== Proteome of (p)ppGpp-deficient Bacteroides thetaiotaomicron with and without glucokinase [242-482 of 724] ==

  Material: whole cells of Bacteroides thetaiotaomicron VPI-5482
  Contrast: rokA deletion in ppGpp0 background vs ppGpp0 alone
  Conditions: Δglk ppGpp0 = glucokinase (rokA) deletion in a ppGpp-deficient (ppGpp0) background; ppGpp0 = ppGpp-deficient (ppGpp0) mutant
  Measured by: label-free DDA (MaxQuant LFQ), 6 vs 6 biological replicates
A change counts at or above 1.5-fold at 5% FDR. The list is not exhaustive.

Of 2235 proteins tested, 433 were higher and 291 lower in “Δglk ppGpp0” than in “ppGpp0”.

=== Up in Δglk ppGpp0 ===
  hcp, Hydroxylamine reductase — 3.9×, 6/6 agree, q=9e-08
  BT_1051, Beta-hexosaminidase — 3.9×, 6/6 agree, q=2e-06
  BT_2811, Alkyl hydroperoxide reductase subunit F — 3.8×, 6/6 agree, q=3e-08
  BT_0455, Sialidase (Neuraminidase) — 3.8×, 6/6 agree, q=5e-07
  BT_1070, PAPS_reduct domain-containing protein — 3.8×, 6/6 agree, q=0.0001
  BT_1760, Glycoside hydrolase family 32 — 3.8×, 6/6 agree, q=1e-06
  BT_1856, DUF4784_N domain-containing protein — 3.8×, 6/6 agree, q=2e-05
  BT_1008, Xylanase — 3.8×, 6/6 agree, q=8e-07
  msrA, Peptide methionine sulfoxide reductase MsrB (EC 1.8.4.12) (Peptide-methionine (R)-S-oxide reductase)] — 3.7×, 6/6 agree, q=3e-08
  BT_1449, Biotin carboxylase (EC 6.3.4.14) (Acetyl-coenzyme A carboxylase biotin carboxylase subunit A) — 3.7×, 6/6 agree, q=2e-10
  BT_3790, DUF4361 domain-containing protein — 3.6×, 6/6 agree, q=2e-05
  BT_1555, 2-nitropropane dioxygenase-like dioxygenase — 3.6×, 6/6 agree, q=3e-09
  BT_1542, Putative pyridine nucleotide-disulfide oxidoreductase — 3.6×, 6/6 agree, q=5e-08
  BT_3736, YtxH domain-containing protein — 3.6×, 6/6 agree, q=3e-05
  BT_0970, D-ribitol-5-phosphate phosphatase — 3.5×, 6/6 agree, q=5e-09
  BT_2662, Alpha-galactosidase (EC 3.2.1.22) (Melibiase) — 3.5×, 6/6 agree, q=4e-10
  BT_1695, Outer membrane efflux protein — 3.5×, 6/6 agree, q=1e-09
  BT_1762, SusD homolog — 3.4×, 6/6 agree, q=8e-07
  BT_4677, PepSY_like domain-containing protein — 3.4×, 6/6 agree, q=3e-07
  BT_3787, IPT/TIG domain-containing protein — 3.4×, 6/6 agree, q=2e-05
  BT_1435, YtxH domain-containing protein — 3.4×, 6/6 agree, q=1e-06
  BT_2812, Alkyl hydroperoxide reductase C (EC 1.11.1.26) (Peroxiredoxin) (Thioredoxin peroxidase) — 3.3×, 6/6 agree, q=2e-07
  BT_1763, SusC homolog — 3.3×, 6/6 agree, q=6e-06
  BT_2380, Putative oxidoreductase — 3.3×, 6/6 agree, q=1e-06
  BT_3773, Alpha-1,2-mannosidase, putative — 3.3×, 6/6 agree, q=6e-07
  BT_1761, DUF4960 domain-containing protein — 3.2×, 6/6 agree, q=5e-07
  BT_0778, Polyphosphate kinase 2-like protein — 3.2×, 6/6 agree, q=6e-09
  BT_1623, Putative membrane protein — 3.2×, 6/6 agree, q=0.003
  BT_1450, Propionyl-CoA carboxylase beta chain — 3.2×, 6/6 agree, q=3e-10
  BT_1871, Retaining alpha-galactosidase — 3.1×, 6/6 agree, q=3e-08
  BT_2629, Putative alpha-1,2-mannosidase — 3.1×, 6/6 agree, q=6e-07
  BT_0459, Beta-hexosaminidase — 3.1×, 6/6 agree, q=1e-08
  recX, Regulatory protein RecX — 3.1×, 6/6 agree, q=9e-08
  BT_2755, Aspartate ammonia-lyase — 3.1×, 6/6 agree, q=7e-06
  BT_3774, Alpha-mannosidase — 3×, 6/6 agree, q=7e-07
  BT_2072, Aconitate hydratase A (EC 4.2.1.3) (Iron-responsive protein-like) (RNA-binding protein) — 3×, 6/6 agree, q=8e-10
  BT_3392, Nitroreductase — 3×, 6/6 agree, q=3e-10
  BT_4395, O-GlcNAcase BT_4395 — 3×, 6/6 agree, q=2e-08
  BT_1448, Biotin carboxyl carrier protein — 3×, 6/6 agree, q=3e-07
  BT_2000, Putative transport protein — 3×, 4/4 agree, q=0.0003
  BT_0458, Beta-mannosidase — 3×, 6/6 agree, q=6e-07
  BT_3163, Alpha-glucosidase, putative — 2.9×, 6/6 agree, q=0.003
  BT_0456, Beta-hexosaminidase — 2.9×, 5/5 agree, q=3e-05
  BT_4092, Putative alpha-1,2-mannosidase — 2.9×, 6/6 agree, q=0.0001
  pdxH, Pyridoxine/pyridoxamine 5'-phosphate oxidase — 2.9×, 6/6 agree, q=1e-07
  BT_3788, SusC homolog — 2.9×, 6/6 agree, q=5e-06
  BT_2834, Peptidyl-dipeptidase — 2.8×, 6/6 agree, q=7e-09
  BT_0312, 2-oxoisovalerate dehydrogenase beta subunit — 2.8×, 6/6 agree, q=1e-06
  BT_1693, Periplasmic linker protein, putative multidrug resistance protein — 2.8×, 6/6 agree, q=2e-09
  BT_3155, Glycoside hydrolase family 95 — 2.7×, 6/6 agree, q=6e-06
  BT_3401, Toll-Interleukin receptor — 2.7×, 6/6 agree, q=2e-07
  BT_4553, NAD-dependent epimerase/dehydratase — 2.7×, 6/6 agree, q=2e-06
  BT_1694, Transporter, AcrB/D/F family — 2.7×, 6/6 agree, q=6e-10
  BT_3023, Type I phosphodiesterase / nucleotide pyrophosphatase — 2.7×, 6/6 agree, q=0.0001
  BT_2070, Citrate synthase — 2.7×, 6/6 agree, q=2e-10
  BT_4111, Two-component system sensor histidine kinase/response regulator, hybrid (One-component system) — 2.7×, 6/6 agree, q=5e-05
  BT_4676, Putative periplasmic protein — 2.7×, 6/6 agree, q=0.0004
  BT_1587, GCN5-related N-acetyltransferase — 2.7×, 6/6 agree, q=7e-05
  BT_0309, Dihydrolipoyl dehydrogenase (EC 1.8.1.4) — 2.7×, 6/6 agree, q=5e-07
  BT_0249, 5-methyltetrahydrofolate--homocysteine methyltransferase or methionine synthase — 2.7×, 6/6 agree, q=3e-06
  BT_0147, Lipoprotein — 2.6×, 5/5 agree, q=0.0002
  BT_3604, SusC homolog — 2.6×, 6/6 agree, q=0.001
  BT_3340, Beta-galactosidase (EC 3.2.1.23) (Lactase) — 2.6×, 6/6 agree, q=9e-09
  BT_3852, Major outer membrane protein OmpA — 2.6×, 6/6 agree, q=2e-06
  BT_0784, Putative RNA-binding protein — 2.6×, 6/6 agree, q=2e-05
  BT_2388, ATP-binding protein — 2.6×, 6/6 agree, q=0.001
  BT_1006, Putative nitroreductase — 2.6×, 6/6 agree, q=2e-06
  BT_1792, Putative cell surface protein — 2.6×, 5/5 agree, q=0.0009
  BT_2630, Endo/exonuclease/phosphatase domain-containing protein — 2.6×, 6/6 agree, q=5e-07
  BT_0776, DUF362 domain-containing protein — 2.5×, 6/6 agree, q=0.0003
  rsfS, Ribosomal silencing factor RsfS — 2.5×, 6/6 agree, q=5e-08
  BT_1453, L-lactate permease — 2.5×, 6/6 agree, q=1e-06
  BT_2568, Putative sugar transporter — 2.5×, 6/6 agree, q=0.001
  BT_2540, Two-component system sensor histidine kinase — 2.5×, 6/6 agree, q=1e-06
  BT_4243, Glycosyl hydrolase family 109 protein 1 — 2.5×, 6/6 agree, q=4e-07
  BT_0311, Dihydrolipoamide acetyltransferase component of pyruvate dehydrogenase complex (EC 2.3.1.-) — 2.5×, 6/6 agree, q=6e-06
  BT_3381, DUF5722 domain-containing protein — 2.5×, 6/6 agree, q=4e-07
  BT_0157, DUF4251 domain-containing protein — 2.4×, 6/6 agree, q=4e-05
  BT_1320, Phosphate-specific transport system accessory protein PhoU — 2.4×, 6/6 agree, q=2e-06
  BT_2437, DUF4136 domain-containing protein — 2.4×, 6/6 agree, q=1e-06
  BT_2071, Isocitrate dehydrogenase — 2.4×, 6/6 agree, q=2e-08
  BT_0285, Putative tolQ-type transport protein — 2.4×, 6/6 agree, q=1e-07
  BT_1016, Conserved protein with a conserved patatin-like phospholipase domain — 2.4×, 6/6 agree, q=1e-06
  BT_3840, Putative RNA-binding protein rbpA — 2.4×, 6/6 agree, q=1e-05
  BT_1936, HEAT repeat domain-containing protein — 2.4×, 6/6 agree, q=0.004
  BT_1924, Putative metal-dependent hydrolase — 2.3×, 6/6 agree, q=5e-06
  BT_4214, Hydrolase of the alpha/beta superfamily — 2.3×, 6/6 agree, q=3e-06
  BT_1530, Putative outer membrane protein OprM — 2.3×, 6/6 agree, q=4e-08
  gcvH, Glycine cleavage system H protein — 2.3×, 6/6 agree, q=0.0006
  BT_4178, Two-component system sensor histidine kinase/response regulator, hybrid (One-component system) — 2.3×, 6/6 agree, q=0.0003
  BT_0938, HNH_5 domain-containing protein — 2.3×, 6/6 agree, q=3e-05
  BT_1998, Anaerobic ribonucleoside-triphosphate reductase — 2.3×, 6/6 agree, q=6e-08
  pncB, Nicotinate phosphoribosyltransferase (NAPRTase) (EC 6.3.4.21) — 2.3×, 6/6 agree, q=0.0004
  BT_1439, SusD homolog — 2.2×, 6/6 agree, q=3e-09
  BT_3654, Beta-galactosidase — 2.2×, 6/6 agree, q=7e-05
  BT_0765, Putative protease — 2.2×, 6/6 agree, q=0.0008
  BT_1209, Cytochrome D ubiquinol oxidase subunit II — 2.2×, 6/6 agree, q=4e-05
  BT_1575, Putative dehydrogenase — 2.2×, 6/6 agree, q=6e-09
  BT_1769, Putative alpha-1,2-mannosidase — 2.2×, 6/6 agree, q=2e-05
  BT_3602, DUF5018 domain-containing protein — 2.2×, 6/6 agree, q=0.003
  BT_p548203, PadR domain-containing protein — 2.2×, 6/6 agree, q=0.0001
  BT_1831, YkuD domain-containing protein — 2.2×, 6/6 agree, q=5e-06
  BT_1275, L-fuculose kinase — 2.2×, 6/6 agree, q=8e-05
  BT_3332, SusC homolog — 2.2×, 6/6 agree, q=8e-05
  BT_0258, Putative glucosamine-6-phosphate deaminase-like protein BT_0258 — 2.2×, 6/6 agree, q=3e-07
  BT_1440, SusC homolog — 2.2×, 6/6 agree, q=7e-09
  BT_3885, Putative phosphohydrolase, Icc family — 2.1×, 6/6 agree, q=3e-07
  BT_0685, Putative Na+/H+ exchanger — 2.1×, 6/6 agree, q=3e-06
  BT_2170, Lipoprotein — 2.1×, 6/6 agree, q=5e-05
  BT_1986, ribose-5-phosphate isomerase (EC 5.3.1.6) — 2.1×, 6/6 agree, q=0.001
  BT_1667, Antitoxin — 2.1×, 5/6 agree, q=0.04
  BT_1046, SusC homolog — 2.1×, 5/6 agree, q=0.007
  BT_3249, Putative zinc ABC transporter, zinc-binding protein — 2.1×, 6/6 agree, q=2e-08
  BT_4247, SusC homolog — 2.1×, 6/6 agree, q=0.0001
  BT_4698, DUF488 family protein — 2.1×, 6/6 agree, q=0.0003
  BT_2438, OMP_b-brl domain-containing protein — 2.1×, 6/6 agree, q=4e-06
  BT_2690, Histidine ammonia-lyase (EC 4.3.1.3) — 2.1×, 6/6 agree, q=3e-05
  BT_4456, Putative electron transport protein — 2.1×, 6/6 agree, q=8e-07
  BT_0284, Putative peptidoglycan binding protein (LPXTG motif) — 2.1×, 6/6 agree, q=2e-05
  BT_1494, Fer4_19 domain-containing protein — 2.1×, 5/5 agree, q=0.0002
  BT_0064, DUF5003 domain-containing protein — 2.1×, 6/6 agree, q=0.001

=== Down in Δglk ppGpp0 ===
  rplL, Large ribosomal subunit protein bL12 — 2.1×, 6/6 agree, q=0.0001
  BT_0836, endopeptidase La (EC 3.4.21.53) — 2.1×, 6/6 agree, q=6e-07
  BT_3744, OMP_b-brl_2 domain-containing protein — 2.1×, 6/6 agree, q=3e-05
  BT_0149, Peptidase — 2×, 6/6 agree, q=1e-06
  BT_4379, Putative oxalate:formate antiporter — 2×, 6/6 agree, q=0.001
  BT_3576, Putative ribokinase — 2×, 5/5 agree, q=0.0002
  BT_2043, DUF6249 domain-containing protein — 2×, 6/6 agree, q=2e-05
  BT_0694, ABC transporter, ATP-binding protein — 2×, 6/6 agree, q=9e-07
  BT_3740, Fib_succ_major domain-containing protein — 2×, 4/4 agree, q=5e-05
  BT_3236, DUF4987 domain-containing protein — 2×, 4/4 agree, q=0.002
  BT_0489, Putative gluconate aldolase — 2×, 6/6 agree, q=2e-07
  BT_0627, Probable transcriptional regulatory protein BT_0627 — 2×, 6/6 agree, q=8e-06
  BT_2075, Acyl-ACP thioesterase — 2×, 2/2 agree, q=0.003
  BT_3908, AAA_5 domain-containing protein — 2×, 6/6 agree, q=7e-07
  rplT, Large ribosomal subunit protein bL20 — 2×, 6/6 agree, q=9e-07
  spt, Serine palmitoyltransferase — 2×, 6/6 agree, q=1e-07
  BT_1198, LemA protein — 2×, 6/6 agree, q=3e-06
  BT_1365, DUF3127 domain-containing protein — 2×, 6/6 agree, q=6e-07
  dnaJ, Chaperone protein DnaJ — 2×, 6/6 agree, q=2e-06
  BT_2400, DNA-3-methyladenine glycosylase I — 2×, 5/5 agree, q=1e-05
  BT_1348, CDP-abequose synthase — 2×, 5/5 agree, q=0.0004
  panB, 3-methyl-2-oxobutanoate hydroxymethyltransferase — 2×, 6/6 agree, q=4e-07
  guaA2, Putative GMP synthase [glutamine-hydrolyzing] 2 — 2×, 6/6 agree, q=2e-08
  BT_3723, Putative outer membrane protein OmpH — 1.9×, 6/6 agree, q=6e-05
  BT_4503, MaoC-like domain-containing protein — 1.9×, 6/6 agree, q=3e-07
  rpmI, Large ribosomal subunit protein bL35 — 1.9×, 6/6 agree, q=5e-07
  BT_3760, argininosuccinate synthase (EC 6.3.4.5) (Citrulline--aspartate ligase) — 1.9×, 6/6 agree, q=3e-08
  kduI1, 4-deoxy-L-threo-5-hexosulose-uronate ketol-isomerase 1 — 1.9×, 6/6 agree, q=1e-06
  rpsN, Small ribosomal subunit protein uS14 — 1.9×, 6/6 agree, q=5e-06
  uxaB, Altronate oxidoreductase — 1.9×, 6/6 agree, q=4e-07
  BT_3310, SusC homolog — 1.9×, 6/6 agree, q=1e-06
  BT_2841, Pyruvate kinase (EC 2.7.1.40) — 1.9×, 6/6 agree, q=2e-06
  BT_0464, dTDP-4-dehydrorhamnose 3,5-epimerase (EC 5.1.3.13) (Thymidine diphospho-4-keto-rhamnose 3,5-epimerase) — 1.9×, 4/4 agree, q=0.0006
  BT_3864, tryptophan--tRNA ligase (EC 6.1.1.2) — 1.9×, 6/6 agree, q=5e-06
  BT_4310, NADPH-dependent glutamate synthase small chain — 1.9×, 6/6 agree, q=5e-07
  rpmA, Large ribosomal subunit protein bL27 — 1.9×, 6/6 agree, q=6e-06
  BT_0322, Putative oxidoreductase — 1.9×, 6/6 agree, q=0.0004
  BT_1975, tRNA nucleotidyltransferase — 1.9×, 6/6 agree, q=2e-06
  BT_0804, Putative carbon-nitrogen hydrolase — 1.9×, 6/6 agree, q=5e-07
  BT_1219, Putative peroxidase family protein — 1.9×, 6/6 agree, q=6e-08
  leuB, 3-isopropylmalate dehydrogenase — 1.9×, 6/6 agree, q=2e-05
  ilvD, Dihydroxy-acid dehydratase — 1.9×, 6/6 agree, q=5e-07
  BT_1923, O-acetylhomoserine (Thiol)-lyase — 1.9×, 6/6 agree, q=1e-06
  BT_1742, Carbon starvation protein A — 1.9×, 5/5 agree, q=0.0005
  trpD, Anthranilate phosphoribosyltransferase — 1.8×, 5/5 agree, q=0.0006
  glyA, Serine hydroxymethyltransferase — 1.8×, 6/6 agree, q=2e-08
  adk, Adenylate kinase — 1.8×, 6/6 agree, q=1e-05
  trpC, Indole-3-glycerol phosphate synthase — 1.8×, 2/2 agree, q=0.001
  BT_0822, Putative metallo-beta-lactamase superfamily hydrolase — 1.8×, 6/6 agree, q=5e-06
  BT_4254, Putative TPR domain protein — 1.8×, 6/6 agree, q=5e-06
  BT_1104, Small heat shock protein — 1.8×, 6/6 agree, q=0.002
  BT_0646, OMP_b-brl_2 domain-containing protein — 1.8×, 6/6 agree, q=4e-07
  BT_1939, Putative outer membrane receptor — 1.8×, 6/6 agree, q=1e-06
  cobB, NAD-dependent protein deacylase — 1.8×, 6/6 agree, q=2e-05
  BT_4595, DUF5606 domain-containing protein — 1.8×, 6/6 agree, q=1e-06
  ileS, Isoleucine--tRNA ligase — 1.8×, 6/6 agree, q=2e-07
  rpsK, Small ribosomal subunit protein uS11 — 1.8×, 6/6 agree, q=0.0006
  BT_3443, YqeY-like protein — 1.8×, 6/6 agree, q=0.004
  rbfA, Ribosome-binding factor A — 1.8×, 6/6 agree, q=2e-05
  acpP, Acyl carrier protein — 1.8×, 6/6 agree, q=0.003
  BT_3692, phosphate acetyltransferase (EC 2.3.1.8) — 1.8×, 6/6 agree, q=5e-07
  BT_0488, 2-dehydro-3-deoxygluconokinase — 1.8×, 6/6 agree, q=1e-06
  rpmG, Large ribosomal subunit protein bL33 — 1.8×, 6/6 agree, q=8e-05
  BT_1335, Folylpolyglutamate synthase — 1.8×, 6/6 agree, q=0.0001
  rplW, 50S ribosomal protein L23 — 1.8×, 6/6 agree, q=8e-05
  BT_0837, ATP-dependent protease — 1.8×, 6/6 agree, q=5e-06
  BT_1327, Putative alkaline phosphatase — 1.8×, 6/6 agree, q=6e-06
  BT_1358, Putative transcriptional regulator — 1.7×, 4/4 agree, q=0.0002
  BT_3193, Putative coenzyme A transferase — 1.7×, 6/6 agree, q=3e-06
  rpmE2, Large ribosomal subunit protein bL31B — 1.7×, 6/6 agree, q=0.0005
  BT_0225, OMP_b-brl domain-containing protein — 1.7×, 6/6 agree, q=0.001
  BT_1356, Putative capsule polysaccharide export protein — 1.7×, 6/6 agree, q=1e-06
  BT_0635, Putative transcriptional regulator — 1.7×, 6/6 agree, q=0.0005
  BT_3549, Acetylornithine deacetylase — 1.7×, 6/6 agree, q=1e-06
  pheS, Phenylalanine--tRNA ligase alpha subunit — 1.7×, 6/6 agree, q=3e-07
  BT_1428, ABM domain-containing protein — 1.7×, 6/6 agree, q=2e-05
  hisA, 1-(5-phosphoribosyl)-5-[(5-phosphoribosylamino)methylideneamino] imidazole-4-carboxamide isomerase — 1.7×, 6/6 agree, q=0.0001
  BT_4540, Putative Type I restriction enzyme MjaXP specificity protein — 1.7×, 6/6 agree, q=3e-05
  BT_1355, Chain-length determining protein — 1.7×, 6/6 agree, q=0.0001
  BT_4371, Peptidyl-prolyl cis-trans isomerase — 1.7×, 6/6 agree, q=1e-06
  BT_2736, 50S ribosomal protein L10 — 1.7×, 6/6 agree, q=2e-05
  BT_4664, tryptophan synthase (EC 4.2.1.20) — 1.7×, 6/6 agree, q=5e-07
  BT_3067, Quinoprotein amine dehydrogenase — 1.7×, 4/4 agree, q=0.0002
  prmA, Ribosomal protein L11 methyltransferase — 1.7×, 6/6 agree, q=1e-05
  BT_3958, SusC homolog — 1.7×, 6/6 agree, q=0.004
  rplK, Large ribosomal subunit protein uL11 — 1.7×, 6/6 agree, q=6e-07
  BT_0128, Lipoprotein — 1.7×, 6/6 agree, q=0.002
  BT_4556, NfeD domain-containing protein — 1.7×, 6/6 agree, q=6e-07
  BT_1351, Glucose-1-phosphate cytidylyltransferase — 1.7×, 6/6 agree, q=9e-06
  BT_3771, 3-oxoacyl-[acyl-carrier-protein] reductase (EC 1.1.1.100) — 1.7×, 6/6 agree, q=1e-06
  BT_2415, Aminotransferase (EC 2.6.1.-) — 1.7×, 6/6 agree, q=9e-07
  BT_1499, DNA-binding protein HU — 1.7×, 6/6 agree, q=3e-05
  BT_3240, SusC homolog — 1.7×, 6/6 agree, q=0.03
  BT_2017, Glucose-1-phosphate thymidylyltransferase (EC 2.7.7.24) — 1.7×, 6/6 agree, q=2e-06
  BT_1234, Crp/Fnr family transcriptional regulator — 1.7×, 6/6 agree, q=0.001
  hisI, Histidine biosynthesis bifunctional protein HisIE — 1.7×, 6/6 agree, q=6e-06
  rpsP, Small ribosomal subunit protein bS16 — 1.7×, 6/6 agree, q=0.002
  rpsO, Small ribosomal subunit protein uS15 — 1.7×, 6/6 agree, q=0.003
  BT_0418, Outer membrane porin F — 1.7×, 6/6 agree, q=0.0002
  BT_3854, SusC homolog — 1.7×, 6/6 agree, q=4e-05
  BT_4312, serine--tRNA ligase (EC 6.1.1.11) (Seryl-tRNA synthetase) — 1.7×, 6/6 agree, q=6e-07
  BT_1350, CDP-glucose 4,6-dehydratase — 1.7×, 6/6 agree, q=8e-05
  BT_3338, AcrB/AcrD family multidrug resistance protein — 1.7×, 6/6 agree, q=4e-06
  BT_4129, Outer membrane assembly protein — 1.7×, 6/6 agree, q=8e-08
  pheT, Phenylalanine--tRNA ligase beta subunit — 1.7×, 6/6 agree, q=8e-07
  BT_2685, Transcriptional regulator — 1.6×, 6/6 agree, q=4e-05
  BT_1085, Putative lipoprotein — 1.6×, 5/6 agree, q=0.002
  rpsF, Small ribosomal subunit protein bS6 — 1.6×, 6/6 agree, q=2e-05
  BT_0572, Acetohydroxyacid synthase small subunit Related — 1.6×, 6/6 agree, q=0.0001
  BT_4378, Protein-export membrane protein SecG — 1.6×, 6/6 agree, q=0.004
  BT_1346, Capsule biosynthesis protein capA — 1.6×, 6/6 agree, q=5e-05
  purT, Formate-dependent phosphoribosylglycinamide formyltransferase — 1.6×, 6/6 agree, q=1e-05
  rplQ, Large ribosomal subunit protein bL17 — 1.6×, 6/6 agree, q=2e-07
  ackA, Acetate kinase — 1.6×, 6/6 agree, q=5e-07
  BT_1561, DUF4783 domain-containing protein — 1.6×, 6/6 agree, q=0.001
  BT_4212, Putative LemA protein — 1.6×, 6/6 agree, q=0.0001
  murB, UDP-N-acetylenolpyruvoylglucosamine reductase — 1.6×, 6/6 agree, q=9e-06
  BT_2676a, DUF4377 domain-containing protein — 1.6×, 4/4 agree, q=0.001
  BT_0882, GTP cyclohydrolase 1 type 2 homolog — 1.6×, 6/6 agree, q=4e-05
  rpmB, Large ribosomal subunit protein bL28 — 1.6×, 6/6 agree, q=0.0005